Bacteroides thetaiotaomicron BT_3654, Beta-galactosidase

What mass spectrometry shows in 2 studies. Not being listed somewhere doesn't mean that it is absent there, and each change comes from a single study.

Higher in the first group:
• soy protein vs glucose as sole carbon source, in Bacteroides thetaiotaomicron VPI-5482 cultures in minimal medium: quantified only in Soy protein (n=3)
• ppGpp0 in rokA deletion vs rokA deletion alone, in whole cells of Bacteroides thetaiotaomicron VPI-5482: 1.6-fold (n=5)
• rokA deletion in ppGpp0 background vs ppGpp0 alone, in whole cells of Bacteroides thetaiotaomicron VPI-5482: 2.2-fold (n=6)